RNA-binding protein 26 (I79_009779), Cricetulus griseus

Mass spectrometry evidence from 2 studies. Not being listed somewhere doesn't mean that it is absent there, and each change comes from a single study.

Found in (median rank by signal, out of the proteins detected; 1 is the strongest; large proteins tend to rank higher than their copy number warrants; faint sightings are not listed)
- CHO-K1 cells [no. 2300 of 3700 (2 studies, 1900 to 2700)]
- CHO-K1GS cells [no. 2600 of 4700 (1 study)]

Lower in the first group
- stationary phase (168 h) vs exponential growth phase (96 h) — non-antibody-producing CHO-K1GS cells grown in shake-flask culture — 1.6× (n=4)